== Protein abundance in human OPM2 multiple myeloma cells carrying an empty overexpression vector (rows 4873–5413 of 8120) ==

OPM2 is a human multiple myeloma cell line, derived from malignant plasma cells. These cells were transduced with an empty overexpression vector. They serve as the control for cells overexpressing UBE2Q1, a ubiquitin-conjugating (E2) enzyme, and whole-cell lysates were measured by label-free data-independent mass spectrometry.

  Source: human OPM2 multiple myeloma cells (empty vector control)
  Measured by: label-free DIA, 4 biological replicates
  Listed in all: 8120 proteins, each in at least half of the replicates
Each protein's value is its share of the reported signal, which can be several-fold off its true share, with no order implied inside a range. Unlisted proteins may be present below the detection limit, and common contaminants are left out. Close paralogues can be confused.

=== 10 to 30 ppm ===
gene name	description
ABCB7	Iron-sulfur clusters transporter ABCB7, mitochondrial
ABHD17B	Alpha/beta hydrolase domain-containing protein 17B
ABHD4	(Lyso)-N-acylphosphatidylethanolamine lipase
ABITRAM	Protein Abitram
ABLIM1	Actin-binding LIM protein 1
ACAD10	Acyl-CoA dehydrogenase family member 10
ACP6	Lysophosphatidic acid phosphatase type 6
ACTMAP	Actin maturation protease
ADAT2	tRNA-specific adenosine deaminase 2
AFF1	AF4/FMR2 family member 1
AGA	N(4)-(beta-N-acetylglucosaminyl)-L-asparaginase
AGAP2	Arf-GAP with GTPase, ANK repeat and PH domain-containing protein 2
AGO1	Protein argonaute-1
AGTPBP1	Cytosolic carboxypeptidase 1
AIDA	Axin interactor, dorsalization-associated protein
AKAP17A	A-kinase anchor protein 17A
AKR1C3	Aldo-keto reductase family 1 member C3
ALG10B	Dol-P-Glc:Glc(2)Man(9)GlcNAc(2)-PP-Dol alpha-1,2-glucosyltransferase
ALG11	GDP-Man:Man(3)GlcNAc(2)-PP-Dol alpha-1,2-mannosyltransferase
ALG8	Dolichyl pyrophosphate Glc1Man9GlcNAc2 alpha-1,3-glucosyltransferase
ANAPC4	Anaphase-promoting complex subunit 4
ANKMY2	Ankyrin repeat and MYND domain-containing protein 2
ANKRD44	Serine/threonine-protein phosphatase 6 regulatory ankyrin repeat subunit B
ANKS1A	Ankyrin repeat and SAM domain-containing protein 1A
ANXA1	Annexin A1
ARHGAP35	Rho GTPase-activating protein 35
ARID4B	AT-rich interactive domain-containing protein 4B
ARRB2	Beta-arrestin-2
ARSB	Arylsulfatase B
ASAP1	Arf-GAP with SH3 domain, ANK repeat and PH domain-containing protein 1
ASCC1	Activating signal cointegrator 1 complex subunit 1
ASPM	Abnormal spindle-like microcephaly-associated protein
ATE1	Arginyl-tRNA--protein transferase 1
ATF7	Cyclic AMP-dependent transcription factor ATF-7
ATG12	Ubiquitin-like protein ATG12
ATP1A3	Sodium/potassium-transporting ATPase subunit alpha-3
BCL2L1	Bcl-2-like protein 1
BEND3	BEN domain-containing protein 3
BIRC2	Baculoviral IAP repeat-containing protein 2
BLOC1S5	Biogenesis of lysosome-related organelles complex 1 subunit 5
BLTP3A	Bridge-like lipid transfer protein family member 3A
BNIP1	Vesicle transport protein SEC20
BNIP3L	BCL2/adenovirus E1B 19 kDa protein-interacting protein 3-like
BORCS7	BLOC-1-related complex subunit 7
BRD3	Bromodomain-containing protein 3
BRI3BP	BRI3-binding protein
BRK1	Protein BRICK1
BSDC1	BSD domain-containing protein 1
C15orf39	Uncharacterized protein C15orf39
C15orf40	UPF0235 protein C15orf40
C17orf75	Protein Njmu-R1
C19orf25	UPF0449 protein C19orf25
C1orf122	Uncharacterized protein C1orf122
C1orf198	Uncharacterized protein C1orf198
C2orf76	UPF0538 protein C2orf76
CAAP1	Caspase activity and apoptosis inhibitor 1
CALCOCO1	Calcium-binding and coiled-coil domain-containing protein 1
CAMKMT	Calmodulin-lysine N-methyltransferase
CARD16	Caspase recruitment domain-containing protein 16
CASKIN1	Caskin-1
CBX2	Chromobox protein homolog 2
CCNB2	G2/mitotic-specific cyclin-B2
CCND2	G1/S-specific cyclin-D2
CCNL1	Cyclin-L1
CCR1	C-C chemokine receptor type 1
CD55	Complement decay-accelerating factor
CD6	T-cell differentiation antigen CD6
CD99L2	CD99 antigen-like protein 2
CDC20	Cell division cycle protein 20 homolog
CDC37L1	Hsp90 co-chaperone Cdc37-like 1
CDK14	Cyclin-dependent kinase 14
CDK4	Cyclin-dependent kinase 4
CDS2	Phosphatidate cytidylyltransferase 2
CENPM	Centromere protein M
CENPN	Centromere protein N
CEP131	Centrosomal protein of 131 kDa
CEP43	Centrosomal protein 43
CEP44	Centrosomal protein of 44 kDa
CEP76	Centrosomal protein of 76 kDa
CEP97	Centrosomal protein of 97 kDa
CERS6	Ceramide synthase 6
CHAC2	Glutathione-specific gamma-glutamylcyclotransferase 2
CHD3	Chromodomain-helicase-DNA-binding protein 3
CHD8	Chromodomain-helicase-DNA-binding protein 8
CHM	Rab proteins geranylgeranyltransferase component A 1
CHML	Rab proteins geranylgeranyltransferase component A 2
CIR1	Corepressor interacting with RBPJ 1
CLCN3	H(+)/Cl(-) exchange transporter 3
CLGN	Calmegin
CNOT4	CCR4-NOT transcription complex subunit 4
CNST	Consortin
COA7	Cytochrome c oxidase assembly factor 7
COG2	Conserved oligomeric Golgi complex subunit 2
COG8	Conserved oligomeric Golgi complex subunit 8
COLGALT2	Procollagen galactosyltransferase 2
COQ4	Ubiquinone biosynthesis protein COQ4 homolog, mitochondrial
COQ6	Ubiquinone biosynthesis monooxygenase COQ6, mitochondrial
COQ7	NADPH-dependent 3-demethoxyubiquinone 3-hydroxylase, mitochondrial
COX15	Heme A synthase COX15
CPEB4	Cytoplasmic polyadenylation element-binding protein 4
CRACR2A	EF-hand calcium-binding domain-containing protein 4B
CRCP	DNA-directed RNA polymerase III subunit RPC9
CREBBP	CREB-binding protein
CRIP1	Cysteine-rich protein 1
CRIP2	Cysteine-rich protein 2
CRTC1	CREB-regulated transcription coactivator 1
CTSS	Cathepsin S
CWF19L2	CWF19-like protein 2
DCAF16	DDB1- and CUL4-associated factor 16
DCAKD	Dephospho-CoA kinase domain-containing protein
DCP1B	mRNA-decapping enzyme 1B
DCTN6	Dynactin subunit 6
DDIT4	DNA damage-inducible transcript 4 protein
DDX19B	ATP-dependent RNA helicase DDX19B
DEGS1	Sphingolipid delta(4)-desaturase DES1
DENND1A	DENN domain-containing protein 1A
DENND1B	DENN domain-containing protein 1B
DESI2	Deubiquitinase DESI2
DGKH	Diacylglycerol kinase eta
DHRS11	Dehydrogenase/reductase SDR family member 11
DHX35	Probable ATP-dependent RNA helicase DHX35
DIAPH3	Protein diaphanous homolog 3
DIP2C	Disco-interacting protein 2 homolog C
DLGAP5	Disks large-associated protein 5
DMXL2	DmX-like protein 2
DNAJB4	DnaJ homolog subfamily B member 4
DNAJB6	DnaJ homolog subfamily B member 6
DSG2	Desmoglein-2
DTD1	D-aminoacyl-tRNA deacylase 1
DTL	Denticleless protein homolog
DTNBP1	Dysbindin
DUSP22	Dual specificity protein phosphatase 22
EAF2	ELL-associated factor 2
EARS2	Nondiscriminating glutamyl-tRNA synthetase EARS2, mitochondrial
ECD	Protein ecdysoneless homolog
EEF2K	Eukaryotic elongation factor 2 kinase
EIF1B	Eukaryotic translation initiation factor 1b
EIF2AK3	Eukaryotic translation initiation factor 2-alpha kinase 3
EMC10	ER membrane protein complex subunit 10
EML1	Echinoderm microtubule-associated protein-like 1
EMSY	BRCA2-interacting transcriptional repressor EMSY
ENDOD1	Endonuclease domain-containing 1 protein
ENGASE	Cytosolic endo-beta-N-acetylglucosaminidase
EPN2	Epsin-2
ERCC3	General transcription and DNA repair factor IIH helicase/translocase subunit XPB
ERCC5	DNA excision repair protein ERCC-5
ERLIN1	Erlin-1
ETV3	ETS translocation variant 3
EXOC5	Exocyst complex component 5
EXOC6	Exocyst complex component 6
EXOC6B	Exocyst complex component 6B
EXOC8	Exocyst complex component 8
EYA3	Protein phosphatase EYA3
FAM168B	Myelin-associated neurite-outgrowth inhibitor
FAM193A	Protein FAM193A
FAM32A	Protein FAM32A
FAM76B	Protein FAM76B
FANCD2	Fanconi anemia group D2 protein
FAR1	Fatty acyl-CoA reductase 1
FARS2	Phenylalanine--tRNA ligase, mitochondrial
FBH1	F-box DNA helicase 1
FBXL18	F-box/LRR-repeat protein 18
FCHO2	F-BAR domain only protein 2
FCHSD2	F-BAR and double SH3 domains protein 2
FDX2	Ferredoxin-2, mitochondrial
FKBP14	Peptidyl-prolyl cis-trans isomerase FKBP14
FKBP9	Peptidyl-prolyl cis-trans isomerase FKBP9
FLCN	Folliculin
FLNB	Filamin-B
FPGS	Folylpolyglutamate synthase, mitochondrial
FUCA1	Tissue alpha-L-fucosidase
GALNS	N-acetylgalactosamine-6-sulfatase
GALNT3	Polypeptide N-acetylgalactosaminyltransferase 3
GALNT7	N-acetylgalactosaminyltransferase 7
GCC1	GRIP and coiled-coil domain-containing protein 1
GFER	FAD-linked sulfhydryl oxidase ALR
GGPS1	Geranylgeranyl pyrophosphate synthase
GHDC	GH3 domain-containing protein
GLUL	Glutamine synthetase
GNG12	Guanine nucleotide-binding protein G(I)/G(S)/G(O) subunit gamma-12
GOLGA7	Golgin subfamily A member 7
GORAB	RAB6-interacting golgin
GOSR2	Golgi SNAP receptor complex member 2
GPR107	Protein GPR107
GPRIN3	G protein-regulated inducer of neurite outgrowth 3
GSE1	Genetic suppressor element 1
GSTM2	Glutathione S-transferase Mu 2
GTF2H2C	General transcription factor IIH subunit 2-like protein
GTF2H5	General transcription factor IIH subunit 5
GTPBP10	GTP-binding protein 10
GTPBP2	GTP-binding protein 2
GUF1	Translation factor GUF1, mitochondrial
HAUS1	HAUS augmin-like complex subunit 1
HAUS4	HAUS augmin-like complex subunit 4
HAUS5	HAUS augmin-like complex subunit 5
HAUS7	HAUS augmin-like complex subunit 7
HAUS8	HAUS augmin-like complex subunit 8
HELB	DNA helicase B
HERC2	E3 ubiquitin-protein ligase HERC2
HIP1	Huntingtin-interacting protein 1
HLA-E	HLA class I histocompatibility antigen, alpha chain E
HLTF	Helicase-like transcription factor
HMBOX1	Homeobox-containing protein 1
HMG20B	SWI/SNF-related matrix-associated actin-dependent regulator of chromatin subfamily E member 1-related
HMGN2	Non-histone chromosomal protein HMG-17
HMMR	Hyaluronan mediated motility receptor
HOOK1	Protein Hook homolog 1
HSPA2	Heat shock-related 70 kDa protein 2
IL2RG	Cytokine receptor common subunit gamma
ITGA2	Integrin alpha-2
IVD	Isovaleryl-CoA dehydrogenase, mitochondrial
JMJD1C	Probable JmjC domain-containing histone demethylation protein 2C
KAT14	Cysteine-rich protein 2-binding protein
KAT7	Histone acetyltransferase KAT7
KDM2B	Lysine-specific demethylase 2B
KIAA0319L	Dyslexia-associated protein KIAA0319-like protein
KIF14	Kinesin-like protein KIF14
KIF15	Kinesin-like protein KIF15
KIF21B	Kinesin-like protein KIF21B
KRT18	Keratin, type I cytoskeletal 18
KYAT1	Kynurenine--oxoglutarate transaminase 1
L1RE1	LINE-1 retrotransposable element ORF1 protein
LAD1	Ladinin-1
LIN54	Protein lin-54 homolog
LMO4	LIM domain transcription factor LMO4
LMO7	LIM domain only protein 7
LPCAT3	Lysophospholipid acyltransferase 5
LPCAT4	Lysophospholipid acyltransferase LPCAT4
MAD2L1BP	MAD2L1-binding protein
MAD2L2	Mitotic spindle assembly checkpoint protein MAD2B
MAF1	Repressor of RNA polymerase III transcription MAF1 homolog
MAFG	Transcription factor MafG
MAGI1	Membrane-associated guanylate kinase, WW and PDZ domain-containing protein 1
MAN2A2	Alpha-mannosidase 2x
MANBA	Beta-mannosidase
MAP2K6	Dual specificity mitogen-activated protein kinase kinase 6
MAP3K2	Mitogen-activated protein kinase kinase kinase 2
MAP3K7	Mitogen-activated protein kinase kinase kinase 7
MAP4K5	Mitogen-activated protein kinase kinase kinase kinase 5
MAPK12	Mitogen-activated protein kinase 12
MAPK7	Mitogen-activated protein kinase 7
MAPKAPK3	MAP kinase-activated protein kinase 3
MAPRE3	Microtubule-associated protein RP/EB family member 3
MARF1	Meiosis regulator and mRNA stability factor 1
MCRIP2	MAPK regulated corepressor interacting protein 2
MEA1	Male-enhanced antigen 1
MEAK7	MTOR-associated protein MEAK7
MECP2	Methyl-CpG-binding protein 2
MED19	Mediator of RNA polymerase II transcription subunit 19
MED22	Mediator of RNA polymerase II transcription subunit 22
MED27	Mediator of RNA polymerase II transcription subunit 27
MED30	Mediator of RNA polymerase II transcription subunit 30
METTL2A	tRNA N(3)-cytidine methyltransferase METTL2A
MFGE8	Lactadherin
MFN1	Mitofusin-1
MINDY1	Ubiquitin carboxyl-terminal hydrolase MINDY-1
MITD1	MIT domain-containing protein 1
MKRN1	E3 ubiquitin-protein ligase makorin-1
MLH3	DNA mismatch repair protein Mlh3
MND1	Meiotic nuclear division protein 1 homolog
MOB2	MOB kinase activator 2
MOCS2	Molybdopterin synthase sulfur carrier subunit
MON1B	Vacuolar fusion protein MON1 homolog B
MORC3	MORC family CW-type zinc finger protein 3
MOV10	Helicase MOV-10
MPLKIP	M-phase-specific PLK1-interacting protein
MRFAP1	MORF4 family-associated protein 1
MRPL33	Large ribosomal subunit protein bL33m
MRPL34	Large ribosomal subunit protein bL34m
MRPL57	Large ribosomal subunit protein mL63
MRPS21	Small ribosomal subunit protein bS21m
MT-ND1	NADH-ubiquinone oxidoreductase chain 1
MTA3	Metastasis-associated protein MTA3
MTCH1	Mitochondrial carrier homolog 1
MTF2	Metal-response element-binding transcription factor 2
MTMR2	Phosphatidylinositol-3,5-bisphosphate 3-phosphatase MTMR2
MYO7B	Unconventional myosin-VIIb
MZT1	Mitotic-spindle organizing protein 1
NAA30	N-alpha-acetyltransferase 30
NAA40	N-alpha-acetyltransferase 40
NADSYN1	Glutamine-dependent NAD(+) synthetase
NARS2	Asparaginyl-tRNA synthetase
NAT1	Arylamine N-acetyltransferase 1
NCBP2AS2	Protein NCBP2AS2
NDNF	Protein NDNF
NDUFA11	NADH dehydrogenase [ubiquinone] 1 alpha subcomplex subunit 11
NDUFA3	NADH dehydrogenase [ubiquinone] 1 alpha subcomplex subunit 3
NDUFAF1	Complex I intermediate-associated protein 30, mitochondrial
NDUFB1	NADH dehydrogenase [ubiquinone] 1 beta subcomplex subunit 1
NEDD1	Protein NEDD1
NEMP1	Nuclear envelope integral membrane protein 1
NEPRO	Nucleolus and neural progenitor protein
NF2	Merlin
NFIA	Nuclear factor 1 A-type
NME6	Nucleoside diphosphate kinase 6
NMNAT1	Nicotinamide/nicotinic acid mononucleotide adenylyltransferase 1
NQO2	Ribosyldihydronicotinamide dehydrogenase [quinone]
NR2C2	Nuclear receptor subfamily 2 group C member 2
NRBF2	Nuclear receptor-binding factor 2
NSUN5	28S rRNA (cytosine-C(5))-methyltransferase
NUDT3	Diphosphoinositol polyphosphate phosphohydrolase 1
NUMBL	Numb-like protein
ODR4	Protein odr-4 homolog
OGDHL	2-oxoglutarate dehydrogenase-like, mitochondrial
OGFOD2	2-oxoglutarate and iron-dependent oxygenase domain-containing protein 2
OPLAH	5-oxoprolinase
ORC1	Origin recognition complex subunit 1
OSBPL11	Oxysterol-binding protein-related protein 11
OSGEPL1	tRNA N6-adenosine threonylcarbamoyltransferase, mitochondrial
P3H1	Prolyl 3-hydroxylase 1
PABIR2	PABIR family member 2
PARS2	Probable proline--tRNA ligase, mitochondrial
PAXIP1	PAX-interacting protein 1
PCMTD1	Protein-L-isoaspartate O-methyltransferase domain-containing protein 1
PCNT	Pericentrin
PDK2	[Pyruvate dehydrogenase (acetyl-transferring)] kinase isozyme 2, mitochondrial
PDZD11	PDZ domain-containing protein 11
PDZD8	PDZ domain-containing protein 8
PEX3	Peroxisomal biogenesis factor 3
PEX7	Peroxisomal targeting signal 2 receptor
PFKFB3	6-phosphofructo-2-kinase/fructose-2,6-bisphosphatase 3
PHACTR4	Phosphatase and actin regulator 4
PHAF1	Phagosome assembly factor 1
PI4K2B	Phosphatidylinositol 4-kinase type 2-beta
PIAS1	E3 SUMO-protein ligase PIAS1
PIGU	GPI-anchor transamidase component PIGU
PIK3AP1	Phosphoinositide 3-kinase adapter protein 1
PIM2	Serine/threonine-protein kinase pim-2
PINX1	PIN2/TERF1-interacting telomerase inhibitor 1
PIP4K2B	Phosphatidylinositol 5-phosphate 4-kinase type-2 beta
PKNOX1	Homeobox protein PKNOX1
PLEKHF2	Pleckstrin homology domain-containing family F member 2
PLEKHH3	Pleckstrin homology domain-containing family H member 3
PNPLA2	Patatin-like phospholipase domain-containing protein 2
PNPLA8	Calcium-independent phospholipase A2-gamma
PNRC1	Proline-rich nuclear receptor coactivator 1
POC5	Centrosomal protein POC5
POGLUT1	Protein O-glucosyltransferase 1
POLD4	DNA polymerase delta subunit 4
POLE	DNA polymerase epsilon catalytic subunit A
POLR1H	DNA-directed RNA polymerase I subunit RPA12
POT1	Protection of telomeres protein 1
PPM1H	Protein phosphatase 1H
PPP1R12C	Protein phosphatase 1 regulatory subunit 12C
PPP1R18	Phostensin
PRKRIP1	PRKR-interacting protein 1
PRMT7	Protein arginine N-methyltransferase 7
PRTFDC1	Phosphoribosyltransferase domain-containing protein 1
PRXL2A	Peroxiredoxin-like 2A
PSEN1	Presenilin-1
PTAR1	Protein prenyltransferase alpha subunit repeat-containing protein 1
PTP4A1	Protein tyrosine phosphatase type IVA 1
PUS7L	Pseudouridylate synthase PUS7L
PUSL1	tRNA pseudouridine synthase-like 1
PVR	Poliovirus receptor
PXMP2	Peroxisomal membrane protein 2
PYCARD	Apoptosis-associated speck-like protein containing a CARD
QRSL1	Glutamyl-tRNA(Gln) amidotransferase subunit A, mitochondrial
RAB2B	Ras-related protein Rab-2B
RAB30	Ras-related protein Rab-30
RAB9A	Ras-related protein Rab-9A
RAD1	Cell cycle checkpoint protein RAD1
RAD18	E3 ubiquitin-protein ligase RAD18
RAD54L2	Helicase ARIP4
RALB	Ras-related protein Ral-B
RALBP1	RalA-binding protein 1
RASA2	Ras GTPase-activating protein 2
RB1CC1	RB1-inducible coiled-coil protein 1
RBFOX2	RNA binding protein fox-1 homolog 2
RBM15B	Putative RNA-binding protein 15B
RBM47	RNA-binding protein 47
REEP6	Receptor expression-enhancing protein 6
REPS2	RalBP1-associated Eps domain-containing protein 2
RGS14	Regulator of G-protein signaling 14
RHBDD1	Rhomboid-related protein 4
RHOT1	Mitochondrial Rho GTPase 1
RIC1	Guanine nucleotide exchange factor subunit RIC1
RIPK1	Receptor-interacting serine/threonine-protein kinase 1
RLIG1	RNA ligase 1
RMC1	Regulator of MON1-CCZ1 complex
RMI2	RecQ-mediated genome instability protein 2
RNF167	E3 ubiquitin-protein ligase RNF167
RNF25	E3 ubiquitin-protein ligase RNF25
RNF31	E3 ubiquitin-protein ligase RNF31
RNF5	E3 ubiquitin-protein ligase RNF5
RNPC3	RNA-binding region-containing protein 3
ROBO1	Roundabout homolog 1
RPP21	Ribonuclease P protein subunit p21
RREB1	Ras-responsive element-binding protein 1
RRM2B	Ribonucleoside-diphosphate reductase subunit M2 B
RSBN1	Lysine-specific demethylase 9
RSBN1L	Lysine-specific demethylase RSBN1L
RTTN	Rotatin
RWDD4	RWD domain-containing protein 4
S100A13	Protein S100-A13
SASS6	Spindle assembly abnormal protein 6 homolog
SCARB1	Scavenger receptor class B member 1
SCFD2	Sec1 family domain-containing protein 2
SCOC	Short coiled-coil protein
SCYL3	Protein-associating with the carboxyl-terminal domain of ezrin
SDE2	Splicing regulator SDE2
SDSL	Serine dehydratase-like
SEC14L1	SEC14-like protein 1
SEC22A	Vesicle-trafficking protein SEC22a
SEC62	Translocation protein SEC62
SECISBP2	Selenocysteine insertion sequence-binding protein 2
SELENOI	Ethanolaminephosphotransferase 1
SERPINB8	Serpin B8
SGPL1	Sphingosine-1-phosphate lyase 1
SHKBP1	SH3KBP1-binding protein 1
SHPRH	E3 ubiquitin-protein ligase SHPRH
SIK3	Serine/threonine-protein kinase SIK3
SIN3B	Paired amphipathic helix protein Sin3b
SINHCAF	SIN3-HDAC complex-associated factor
SIRT1	NAD-dependent protein deacetylase sirtuin-1
SLAIN1	SLAIN motif-containing protein 1
SLAMF7	SLAM family member 7
SLC12A4	Solute carrier family 12 member 4
SLC15A4	Solute carrier family 15 member 4
SLC25A13	Electrogenic aspartate/glutamate antiporter SLC25A13, mitochondrial
SLC27A4	Long-chain fatty acid transport protein 4
SLC35A4	SLC35A4 upstream open reading frame protein
SLC39A11	Zinc transporter ZIP11
SLC43A3	Equilibrative nucleobase transporter 1
SLC7A6	Y+L amino acid transporter 2
SLC7A6OS	Probable RNA polymerase II nuclear localization protein SLC7A6OS
SMARCAL1	SWI/SNF-related matrix-associated actin-dependent regulator of chromatin subfamily A-like protein 1
SMG5	Nonsense-mediated mRNA decay factor SMG5
SNTB1	Beta-1-syntrophin
SNUPN	Snurportin-1
SP1	Transcription factor Sp1
SPA17	Sperm surface protein Sp17
SPATS2L	SPATS2-like protein
SPHK2	Sphingosine kinase 2
SPRYD7	SPRY domain-containing protein 7
SRA1	Steroid receptor RNA activator 1
SRFBP1	Serum response factor-binding protein 1
SRGN	Serglycin
SRR	Serine racemase
SRXN1	Sulfiredoxin-1
SS18L2	SS18-like protein 2
ST14	Suppressor of tumorigenicity 14 protein
STARD10	START domain-containing protein 10
STEAP3	Metalloreductase STEAP3
STK3	Serine/threonine-protein kinase 3
STX10	Syntaxin-10
STX4	Syntaxin-4
SWAP70	Switch-associated protein 70
SYT1	Synaptotagmin-1
SYVN1	E3 ubiquitin-protein ligase synoviolin
TAB2	TGF-beta-activated kinase 1 and MAP3K7-binding protein 2
TADA1	Transcriptional adapter 1
TAF12	Transcription initiation factor TFIID subunit 12
TAF3	Transcription initiation factor TFIID subunit 3
TAF5L	TAF5-like RNA polymerase II p300/CBP-associated factor-associated factor 65 kDa subunit 5L
TANGO6	Transport and Golgi organization protein 6 homolog
TARS3	Threonine--tRNA ligase 2, cytoplasmic
TASOR2	Protein TASOR 2
TATDN3	Deoxyribonuclease TATDN3
TBC1D20	TBC1 domain family member 20
TBC1D25	TBC1 domain family member 25
TBC1D2B	TBC1 domain family member 2B
TBCK	TBC domain-containing protein kinase-like protein
TBP	TATA-box-binding protein
TBX15	T-box transcription factor TBX15
TCF3	Transcription factor E2-alpha
TDRD7	Tudor domain-containing protein 7
TENT4B	Terminal nucleotidyltransferase 4B
TFAP4	Transcription factor AP-4
TFE3	Transcription factor E3
TFEB	Transcription factor EB
TGFB1	Transforming growth factor beta-1 proprotein
THADA	tRNA (32-2'-O)-methyltransferase regulator THADA
THAP12	52 kDa repressor of the inhibitor of the protein kinase
TIAM1	Rho guanine nucleotide exchange factor TIAM1
TIMELESS	Protein timeless homolog
TIMMDC1	Complex I assembly factor TIMMDC1, mitochondrial
TKTL1	Transketolase-like protein 1
TLK1	Serine/threonine-protein kinase tousled-like 1
TM7SF3	Transmembrane 7 superfamily member 3
TM9SF1	Transmembrane 9 superfamily member 1
TMC8	Transmembrane channel-like protein 8
TMED1	Transmembrane emp24 domain-containing protein 1
TMED3	Transmembrane emp24 domain-containing protein 3
TMEM201	Transmembrane protein 201
TMEM223	Transmembrane protein 223
TMEM97	Sigma intracellular receptor 2
TNRC6B	Trinucleotide repeat-containing gene 6B protein
TONSL	Tonsoku-like protein
TOP3A	DNA topoisomerase 3-alpha
TOR1AIP2	Torsin-1A-interacting protein 2
TOR1B	Torsin-1B
TOR2A	Torsin-2A
TROAP	Tastin
TRPV2	Transient receptor potential cation channel subfamily V member 2
TSEN2	tRNA-splicing endonuclease subunit Sen2
TSPYL5	Testis-specific Y-encoded-like protein 5
TTI2	TELO2-interacting protein 2
TUSC1	Tumor suppressor candidate gene 1 protein
TXNDC11	Thioredoxin domain-containing protein 11
UBAC1	Ubiquitin-associated domain-containing protein 1
UBN1	Ubinuclein-1
UIMC1	BRCA1-A complex subunit RAP80
UNK	RING finger protein unkempt homolog
UPRT	Uracil phosphoribosyltransferase homolog
UQCC1	Ubiquinol-cytochrome c reductase complex assembly factor 1
UQCC3	Ubiquinol-cytochrome-c reductase complex assembly factor 3
USP25	Ubiquitin carboxyl-terminal hydrolase 25
USP32	Ubiquitin carboxyl-terminal hydrolase 32
USP34	Ubiquitin carboxyl-terminal hydrolase 34
USP4	Ubiquitin carboxyl-terminal hydrolase 4
UTP25	U3 small nucleolar RNA-associated protein 25 homolog
UXS1	UDP-glucuronic acid decarboxylase 1
VARS2	Valine--tRNA ligase, mitochondrial
VPS26C	Vacuolar protein sorting-associated protein 26C
VPS8	Vacuolar protein sorting-associated protein 8 homolog
VTI1B	Vesicle transport through interaction with t-SNAREs homolog 1B
VWA8	von Willebrand factor A domain-containing protein 8
WDR13	WD repeat-containing protein 13
WDR45	WD repeat domain phosphoinositide-interacting protein 4
WDTC1	WD and tetratricopeptide repeats protein 1
WEE1	Wee1-like protein kinase
WRN	Bifunctional 3'-5' exonuclease/ATP-dependent helicase WRN
YEATS2	YEATS domain-containing protein 2
YES1	Tyrosine-protein kinase Yes
YIF1B	Protein YIF1B
YIPF3	Protein YIPF3
YIPF5	Protein YIPF5
YOD1	Ubiquitin thioesterase OTU1
ZBTB21	Zinc finger and BTB domain-containing protein 21
ZBTB7A	Zinc finger and BTB domain-containing protein 7A
ZCRB1	Zinc finger CCHC-type and RNA-binding motif-containing protein 1
ZFAND6	AN1-type zinc finger protein 6
ZFP36L2	mRNA decay activator protein ZFP36L2
ZNF143	Zinc finger protein 143
ZNF280D	Zinc finger protein 280D
ZNF460	Zinc finger protein 460
ZNF787	Zinc finger protein 787
ZNFX1	NFX1-type zinc finger-containing protein 1
ZSCAN5A	Zinc finger and SCAN domain-containing protein 5A
ZWILCH	Protein zwilch homolog